Title: LRRN2 (Leucine-rich repeat neuronal protein 2), Homo sapiens

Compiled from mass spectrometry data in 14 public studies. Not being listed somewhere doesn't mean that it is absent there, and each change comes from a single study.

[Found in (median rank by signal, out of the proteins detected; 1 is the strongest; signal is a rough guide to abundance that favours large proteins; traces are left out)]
- lens capsule	rank 160 of 680 (2 studies, 130 to 190)
- D283 Med cells	rank 4200 of 9600 (1 study)
- COR-L24 cells	rank 4000 of 8500 (1 study)
- anterior lens capsule	rank 3500 of 5500 (1 study)
- NCI-H660 cells	rank 5700 of 9500 (1 study)

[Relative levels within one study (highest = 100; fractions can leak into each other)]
- COR-L24 cells 100, TT cells 5

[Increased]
- osteogenic induction for 14 days vs growth medium (day 0), mock control cells [human ASC/TERT1 adipose-derived mesenchymal stem cells carrying an empty vector]: quantified only in mock day 14 (n=3)
- osteogenic induction for 14 days vs growth medium (day 0), control shRNA cells [human ASC/TERT1 adipose-derived mesenchymal stem cells carrying a control shRNA vector]: quantified only in shCtrl day 14 (n=3)
- day 1 vs day 0 of neuronal differentiation [H9 human embryonic stem cells differentiating into induced neurons by NGN2 induction]: 1.8x (n=2)
- day 2 vs day 0 of neuronal differentiation [H9 human embryonic stem cells differentiating into induced neurons by NGN2 induction]: 2.1x (n=2)
- tamoxifen-resistant (TAMR) cells with 4-hydroxytamoxifen vs parental cells in normal medium [human MCF7 breast cancer cells]: 3.4x (n=3)
- day 3 vs day 0 of neuronal induction, 2D culture [human ReNcell neural stem cells differentiated into neurons]: 1.8x (n=2)
- day 8 vs day 0 of neuronal induction, 2D culture [human ReNcell neural stem cells differentiated into neurons]: 2x (n=2)
- day 18 vs day 0 of neuronal induction, 2D culture [human ReNcell neural stem cells differentiated into neurons]: 2.1x (n=2)
- day 3 vs day 0 of neuronal induction, 3D culture [human ReNcell neural stem cells differentiated into neurons]: 2x (n=2)
- day 8 vs day 0 of neuronal induction, 3D culture [human ReNcell neural stem cells differentiated into neurons]: 2x (n=2)

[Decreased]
- rosiglitazone vs solvent control [adipocytes differentiated in culture from stromal vascular fraction cells of human subcutaneous adipose tissue]: 1.8x (n=7)
- day 4 vs day 0 of neuronal differentiation [H9 human embryonic stem cells differentiating into induced neurons by NGN2 induction]: 1.4x (n=2)
- day 6 vs day 0 of neuronal differentiation [H9 human embryonic stem cells differentiating into induced neurons by NGN2 induction]: 1.6x (n=2)
- day 8 vs day 0 of neuronal differentiation [H9 human embryonic stem cells differentiating into induced neurons by NGN2 induction]: 1.7x (n=2)
- day 10 vs day 0 of neuronal differentiation [H9 human embryonic stem cells differentiating into induced neurons by NGN2 induction]: 2.2x (n=2)
- day 12 vs day 0 of neuronal differentiation [H9 human embryonic stem cells differentiating into induced neurons by NGN2 induction]: 2.9x (n=2)
- 12 h after enzymatic dissociation vs undissociated monolayer [human induced pluripotent stem cell-derived retinal pigment epithelium monolayers]: 1.6x (n=3)
- 48 h after enzymatic dissociation vs undissociated monolayer [human induced pluripotent stem cell-derived retinal pigment epithelium monolayers]: 1.4x (n=3)

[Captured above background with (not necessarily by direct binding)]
- HA-calnexin pull-down vs HA tag alone, mock-infected [anti-HA pull-downs from human A549 cells constitutively expressing HA-tagged proteins]: quantified only in CNX mock (n=4)

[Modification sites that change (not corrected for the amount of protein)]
- T417 phosphorylation (O75325): 10% serum (10 min) vs untreated [human cardiac myocytes (HCM) in culture]: 4.9x lower (n=4)